Saccharomyces cerevisiae Protein LSO2 (LSO2)

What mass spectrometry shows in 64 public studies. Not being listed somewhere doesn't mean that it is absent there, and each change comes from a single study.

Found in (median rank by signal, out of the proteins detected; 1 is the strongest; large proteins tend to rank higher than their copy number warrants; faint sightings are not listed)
  cultured cells: no. 1100 of 3400 (54 studies, middle half 860 to 1400)
  colonies: no. 1100 of 2500 (1 study)

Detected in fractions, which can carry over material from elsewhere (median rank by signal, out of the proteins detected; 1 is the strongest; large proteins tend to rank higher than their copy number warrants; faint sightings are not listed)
  cultured cells, 78,000 g pellet: no. 250 of 2800 (1 study)
  cultured cells, insoluble fraction: no. 490 of 2800 (1 study)
  cultured cells, 24,000 g pellet: no. 650 of 3400 (1 study)
  cultured cells, soluble fraction: no. 800 of 2700 (1 study)
  cultured cells, crude membranes: no. 920 of 3500 (1 study)

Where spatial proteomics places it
  ribosome: yeast cells
  cytosol: yeast cells

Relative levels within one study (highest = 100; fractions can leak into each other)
  fractions of cultured cells: crude membranes 100, whole 36, ER membranes, Rtn1 immunoisolation 12, carbonate-washed membranes 7
  fractions of cultured cells: 100 kDa filter retentate 100, 30 kDa filter retentate 3
  fractions of cultured cells: 78,000 g pellet 100, 24,000 g pellet 34, cytosol 23, 12,000 g pellet 15, down to 6,000 g pellet 10

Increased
  37 °C for 60 min vs 25 °C, wild type — Saccharomyces cerevisiae cells — 2.5× (n=3)
  tif51A-3 eIF5A mutant vs wild-type, both at 25°C — Saccharomyces cerevisiae BY4741 cells grown in YPD — 1.9× (n=3)
  desiccated and rehydrated soluble fraction vs total lysate — clarified lysate of Saccharomyces cerevisiae BY4742 cells from log-phase culture — 1.6× (n=3)
  37 °C vs 23 °C in wild type — mitochondria isolated from Saccharomyces cerevisiae YPH499 cells — 1.7× (n=4)

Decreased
  tunicamycin (4 h) vs untreated — wild-type Saccharomyces cerevisiae cells grown in SCD medium — 1.6× (n=4)
  Hsf1 depletion with Msn2/Msn4 deletion vs wild type, at 37 °C for 60 min — Saccharomyces cerevisiae cells — 1.8× (n=3)

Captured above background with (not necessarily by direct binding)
  Prp43-TAP pull-down vs untagged control pull-down — TAP pull-downs from Saccharomyces cerevisiae BY4741 cells grown in YPD — quantified only in Prp43-TAP (n=4)
  FLAG-tagged Jlp2 pull-down vs HA-tagged Jlp2 control — anti-FLAG pull-downs from Saccharomyces cerevisiae cells — 11× (n=4)

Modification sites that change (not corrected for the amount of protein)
  S6 phosphorylation (Q3E772): nitrogen starvation vs exponential growth, wild type — Saccharomyces cerevisiae wild-type cells grown in synthetic dextrose complete medium — 3.1× lower (n=6)
  S8 phosphorylation (Q3E772): nitrogen starvation vs exponential growth, wild type — Saccharomyces cerevisiae wild-type cells grown in synthetic dextrose complete medium — 4.5× lower (n=6)